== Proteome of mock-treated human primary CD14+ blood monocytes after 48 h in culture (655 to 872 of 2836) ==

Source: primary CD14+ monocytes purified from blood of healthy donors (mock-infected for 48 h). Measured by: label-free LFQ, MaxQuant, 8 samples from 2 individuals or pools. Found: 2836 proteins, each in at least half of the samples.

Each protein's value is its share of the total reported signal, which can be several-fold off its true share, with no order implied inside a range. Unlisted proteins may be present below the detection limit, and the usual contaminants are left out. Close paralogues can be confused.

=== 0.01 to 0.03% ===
ACAA1 3-ketoacyl-CoA thiolase, peroxisomal [P09110]
ACTR1A Alpha-centractin [P61163]
ADGRE5 Adhesion G protein-coupled receptor E5 [P48960]
AKR7A2 Aflatoxin B1 aldehyde reductase member 2 [O43488]
ALDH3A2 Aldehyde dehydrogenase family 3 member A2 [P51648]
ALDOC Fructose-bisphosphate aldolase C [P09972]
ALOX5AP Arachidonate 5-lipoxygenase-activating protein [P20292]
AP1B1 AP-1 complex subunit beta-1 [Q10567]
AP1M1 AP-1 complex subunit mu-1 [Q9BXS5]
AP2A1 AP-2 complex subunit alpha-1 [O95782]
AP2B1 AP-2 complex subunit beta [P63010]
ARAP1 Arf-GAP with Rho-GAP domain, ANK repeat and PH domain-containing protein 1 [Q96P48]
ARHGAP45 Rho GTPase-activating protein 45 [Q92619]
ARL8B ADP-ribosylation factor-like protein 8B [Q9NVJ2]
ATG7 Ubiquitin-like modifier-activating enzyme ATG7 [O95352]
ATP1B3 Sodium/potassium-transporting ATPase subunit beta-3 [P54709]
ATP5MG ATP synthase F(0) complex subunit g, mitochondrial [O75964]
ATP5PD ATP synthase peripheral stalk subunit d, mitochondrial [O75947]
AZU1 Azurocidin [P20160]
BCAP31 B-cell receptor-associated protein 31 [P51572]
BUB3 Mitotic checkpoint protein BUB3 [O43684]
BZW1 eIF5-mimic protein 2 [Q7L1Q6]
C1QBP Complement component 1 Q subcomponent-binding protein, mitochondrial [Q07021]
CAB39 Calcium-binding protein 39 [Q9Y376]
CAND1 Cullin-associated NEDD8-dissociated protein 1 [Q86VP6]
CBR1 Carbonyl reductase [NADPH] 1 [P16152]
CCDC158 Coiled-coil domain-containing protein 158 [Q5M9N0]
CD63 CD63 antigen [P08962]
CDC37 Hsp90 co-chaperone Cdc37 [Q16543]
CMPK1 UMP-CMP kinase [P30085]
COPG2 Coatomer subunit gamma-2 [Q9UBF2]
CORO1B Coronin-1B [Q9BR76]
CPNE3 Copine-3 [O75131]
CSNK2A1/CSNK2A3 Casein kinase II subunit alpha [P68400]
CTBP1 C-terminal-binding protein 1 [Q13363]
CTSH Pro-cathepsin H [P09668]
CYB5R1 NADH-cytochrome b5 reductase 1 [Q9UHQ9]
DDX6 Probable ATP-dependent RNA helicase DDX6 [P26196]
DHRS4 Dehydrogenase/reductase SDR family member 4 [Q9BTZ2]
DHRS7 Dehydrogenase/reductase SDR family member 7 [Q9Y394]
DIAPH1 Protein diaphanous homolog 1 [O60610]
DKC1 H/ACA ribonucleoprotein complex subunit DKC1 [O60832]
DNAJA1 DnaJ homolog subfamily A member 1 [P31689]
DNAJB11 DnaJ homolog subfamily B member 11 [Q9UBS4]
DNAJC13 DnaJ homolog subfamily C member 13 [O75165]
DOCK8 Dedicator of cytokinesis protein 8 [Q8NF50]
DPP3 Dipeptidyl peptidase 3 [Q9NY33]
DPYD Dihydropyrimidine dehydrogenase [NADP(+)] [Q12882]
EIF2S1 Eukaryotic translation initiation factor 2 subunit 1 [P05198]
EIF3A Eukaryotic translation initiation factor 3 subunit A [Q14152]
EIF3D Eukaryotic translation initiation factor 3 subunit D [O15371]
EIF3F Eukaryotic translation initiation factor 3 subunit F [O00303]
EIF3I Eukaryotic translation initiation factor 3 subunit I [Q13347]
EIF6 Eukaryotic translation initiation factor 6 [P56537]
EPB41L3 Band 4.1-like protein 3 [Q9Y2J2]
ERLIN1 Erlin-1 [O75477]
ESYT2 Extended synaptotagmin-2 [A0FGR8]
FABP5 Fatty acid-binding protein 5 [Q01469]
FEN1 Flap endonuclease 1 [P39748]
FUBP1 Far upstream element-binding protein 1 [Q96AE4]
GALK1 Galactokinase [P51570]
GARS1 Glycine--tRNA ligase [P41250]
GATD3 Glutamine amidotransferase-like class 1 domain-containing protein 3, mitochondrial [P0DPI2]
GCA Grancalcin [P28676]
GET3 ATPase GET3 [O43681]
GLIPR2 Golgi-associated plant pathogenesis-related protein 1 [Q9H4G4]
GMFG Glia maturation factor gamma [O60234]
GNB1 Guanine nucleotide-binding protein G(I)/G(S)/G(T) subunit beta-1 [P62873]
GNB2 Guanine nucleotide-binding protein G(I)/G(S)/G(T) subunit beta-2 [P62879]
GPNMB Transmembrane glycoprotein NMB [Q14956]
GRK2 Beta-adrenergic receptor kinase 1 [P25098]
H1-0 Histone H1.0 [P07305]
HDHD5 Haloacid dehalogenase-like hydrolase domain-containing 5 [Q9BXW7]
HEXA Beta-hexosaminidase subunit alpha [P06865]
HM13 Signal peptide peptidase [Q8TCT9]
HNRNPH2 Heterogeneous nuclear ribonucleoprotein H2 [P55795]
HPRT1 Hypoxanthine-guanine phosphoribosyltransferase [P00492]
HSD17B12 Very-long-chain 3-oxoacyl-CoA reductase [Q53GQ0]
HSPA4 Heat shock 70 kDa protein 4 [P34932]
HVCN1 Voltage-gated hydrogen channel 1 [Q96D96]
IARS2 Isoleucine--tRNA ligase, mitochondrial [Q9NSE4]
IDH3B Isocitrate dehydrogenase [NAD] subunit beta, mitochondrial [O43837]
IL16 Pro-interleukin-16 [Q14005]
ILK Scaffold protein ILK [Q13418]
IMPDH1 Inosine-5'-monophosphate dehydrogenase 1 [P20839]
IST1 IST1 homolog [P53990]
LMNB2 Lamin-B2 [Q03252]
LPCAT2 Lysophosphatidylcholine acyltransferase 2 [Q7L5N7]
LRP1 Prolow-density lipoprotein receptor-related protein 1 [Q07954]
LRRC59 Leucine-rich repeat-containing protein 59 [Q96AG4]
M6PR Cation-dependent mannose-6-phosphate receptor [P20645]
MAGOH/MAGOHB Protein mago nashi homolog [P61326]
MAGT1 Dolichyl-diphosphooligosaccharide--protein glycosyltransferase subunit MAGT1 [Q9H0U3]
MAP2K1 Dual specificity mitogen-activated protein kinase kinase 1 [Q02750]
MARS1 Methionine--tRNA ligase, cytoplasmic [P56192]
MIF Macrophage migration inhibitory factor [P14174]
MT-CO1 Cytochrome c oxidase subunit 1 [P00395]
MX1 Interferon-induced GTP-binding protein Mx1 [P20591]
MYADM Myeloid-associated differentiation marker [Q96S97]
MYDGF Myeloid-derived growth factor [Q969H8]
NAGA Alpha-N-acetylgalactosaminidase [P17050]
NAIP Baculoviral IAP repeat-containing protein 1 [Q13075]
NANS N-acetylneuraminate-9-phosphate synthase [Q9NR45]
NBEAL2 Neurobeachin-like protein 2 [Q6ZNJ1]
NCEH1 Neutral cholesterol ester hydrolase 1 [Q6PIU2]
NCLN BOS complex subunit NCLN [Q969V3]
NDUFS3 NADH dehydrogenase [ubiquinone] iron-sulfur protein 3, mitochondrial [O75489]
NDUFV1 NADH dehydrogenase [ubiquinone] flavoprotein 1, mitochondrial [P49821]
NFKB1 Nuclear factor NF-kappa-B p105 subunit [P19838]
NIBAN2 Protein Niban 2 [Q96TA1]
NOP56 Nucleolar protein 56 [O00567]
NOP58 Nucleolar protein 58 [Q9Y2X3]
NPEPPS Puromycin-sensitive aminopeptidase [P55786]
NUDT21 Cleavage and polyadenylation specificity factor subunit 5 [O43809]
NXF1 Nuclear RNA export factor 1 [Q9UBU9]
OLA1 Obg-like ATPase 1 [Q9NTK5]
P4HA1 Prolyl 4-hydroxylase subunit alpha-1 [P13674]
PAICS Bifunctional phosphoribosylaminoimidazole carboxylase/phosphoribosylaminoimidazole succinocarboxamide synthetase [P22234]
PAK2 Serine/threonine-protein kinase PAK 2 [Q13177]
PARVG Gamma-parvin [Q9HBI0]
PCMT1 Protein-L-isoaspartate(D-aspartate) O-methyltransferase [P22061]
PDHB Pyruvate dehydrogenase E1 component subunit beta, mitochondrial [P11177]
PDPK1/PDPK2P 3-phosphoinositide-dependent protein kinase 1 [O15530]
PFKP ATP-dependent 6-phosphofructokinase, platelet type [Q01813]
PHGDH D-3-phosphoglycerate dehydrogenase [O43175]
PPM1F Protein phosphatase 1F [P49593]
PRCP Lysosomal Pro-X carboxypeptidase [P42785]
PRDX2 Peroxiredoxin-2 [P32119]
PREP Prolyl endopeptidase [P48147]
PREX1 Phosphatidylinositol 3,4,5-trisphosphate-dependent Rac exchanger 1 protein [Q8TCU6]
PRKCB Protein kinase C beta type [P05771]
PRMT1 Protein arginine N-methyltransferase 1 [Q99873]
PSMA2 Proteasome subunit alpha type-2 [P25787]
PSMA7 Proteasome subunit alpha type-7 [O14818]
PSMB10 Proteasome subunit beta type-10 [P40306]
PSMB3 Proteasome subunit beta type-3 [P49720]
PSMB4 Proteasome subunit beta type-4 [P28070]
PSMB8 Proteasome subunit beta type-8 [P28062]
PSMC1 26S proteasome regulatory subunit 4 [P62191]
PSMC2 26S proteasome regulatory subunit 7 [P35998]
PSMD8 26S proteasome non-ATPase regulatory subunit 8 [P48556]
PTGES3 Prostaglandin E synthase 3 [Q15185]
PTPN1 Tyrosine-protein phosphatase non-receptor type 1 [P18031]
PTPRE Receptor-type tyrosine-protein phosphatase epsilon [P23469]
RAB21 Ras-related protein Rab-21 [Q9UL25]
RAB3D Ras-related protein Rab-3D [O95716]
RAB8B Ras-related protein Rab-8B [Q92930]
RAC1/RAC3 Ras-related C3 botulinum toxin substrate 1 [P63000]
RAP1B/RAP1BL Ras-related protein Rap-1b [P61224]
RECQL ATP-dependent DNA helicase Q1 [P46063]
REEP5 Receptor expression-enhancing protein 5 [Q00765]
RPL27A Large ribosomal subunit protein uL15 [P46776]
RPL34 Large ribosomal subunit protein eL34 [P49207]
RPL35A Large ribosomal subunit protein eL33 [P18077]
RPS10 Small ribosomal subunit protein eS10 [P46783]
RPS12 Small ribosomal subunit protein eS12 [P25398]
RPS19 Small ribosomal subunit protein eS19 [P39019]
RPS24 Small ribosomal subunit protein eS24 [P62847]
RPS25 Small ribosomal subunit protein eS25 [P62851]
RPS26/RPS26P11 Small ribosomal subunit protein eS26 [P62854]
RPS6 Small ribosomal subunit protein eS6 [P62753]
RTCB RNA-splicing ligase RtcB homolog [Q9Y3I0]
RTN1 Reticulon-1 [Q16799]
S100A10 Protein S100-A10 [P60903]
SAMM50 Sorting and assembly machinery component 50 homolog [Q9Y512]
SCAMP2 Secretory carrier-associated membrane protein 2 [O15127]
SCCPDH Saccharopine dehydrogenase-like oxidoreductase [Q8NBX0]
SDHB Succinate dehydrogenase [ubiquinone] iron-sulfur subunit, mitochondrial [P21912]
SEPTIN10 Septin-10 [Q9P0V9]
SF3A3 Splicing factor 3A subunit 3 [Q12874]
SF3B3 Splicing factor 3B subunit 3 [Q15393]
SFXN1 Sideroflexin-1 [Q9H9B4]
SH3BP1/BARGIN SH3 domain-binding protein 1 [Q9Y3L3]
SLC16A3 Monocarboxylate transporter 4 [O15427]
SLC25A1 Tricarboxylate transport protein, mitochondrial [P53007]
SLC25A6 ADP/ATP translocase 3 [P12236]
SNRNP200 U5 small nuclear ribonucleoprotein 200 kDa helicase [O75643]
SNRPD1 Small nuclear ribonucleoprotein Sm D1 [P62314]
SNRPD2 Small nuclear ribonucleoprotein Sm D2 [P62316]
SNRPD3 Small nuclear ribonucleoprotein Sm D3 [P62318]
SNX2 Sorting nexin-2 [O60749]
SNX6 Sorting nexin-6 [Q9UNH7]
SRC Proto-oncogene tyrosine-protein kinase Src [P12931]
SRPRA Signal recognition particle receptor subunit alpha [P08240]
SRPRB Signal recognition particle receptor subunit beta [Q9Y5M8]
SRSF7 Serine/arginine-rich splicing factor 7 [Q16629]
SSB Lupus La protein [P05455]
SSR1 Translocon-associated protein subunit alpha [P43307]
ST13/ST13P4/ST13P5 Hsc70-interacting protein [P50502]
STOML2 Stomatin-like protein 2, mitochondrial [Q9UJZ1]
STRAP Serine-threonine kinase receptor-associated protein [Q9Y3F4]
STT3B Dolichyl-diphosphooligosaccharide--protein glycosyltransferase subunit STT3B [Q8TCJ2]
SUCLG1 Succinate--CoA ligase [ADP/GDP-forming] subunit alpha, mitochondrial [P53597]
SURF4 Surfeit locus protein 4 [O15260]
SYNGR2 Synaptogyrin-2 [O43760]
TAP1 Antigen peptide transporter 1 [Q03518]
TARS1 Threonine--tRNA ligase 1, cytoplasmic [P26639]
TES Testin [Q9UGI8]
TLR2 Toll-like receptor 2 [O60603]
TM9SF3 Transmembrane 9 superfamily member 3 [Q9HD45]
TMED7 Transmembrane emp24 domain-containing protein 7 [Q9Y3B3]
TMEM205 Transmembrane protein 205 [Q6UW68]
TMEM63A Mechanosensitive cation channel TMEM63A [O94886]
TNPO1 Transportin-1 [Q92973]
TOM1 Target of Myb1 membrane trafficking protein [O60784]
TOMM40 Mitochondrial import receptor subunit TOM40 homolog [O96008]
TOR4A Torsin-4A [Q9NXH8]
TPT1 Translationally-controlled tumor protein [P13693]
TSN Translin [Q15631]
TST Thiosulfate sulfurtransferase [Q16762]
TTLL12 Tubulin--tyrosine ligase-like protein 12 [Q14166]
U2AF1 Splicing factor U2AF 35 kDa subunit [Q01081]
U2AF2 Splicing factor U2AF 65 kDa subunit [P26368]
UNC13D Protein unc-13 homolog D [Q70J99]
USP5 Ubiquitin carboxyl-terminal hydrolase 5 [P45974]
VARS1 Valine--tRNA ligase [P26640]
VPS4B Vacuolar protein sorting-associated protein 4B [O75351]
YWHAH 14-3-3 protein eta [Q04917]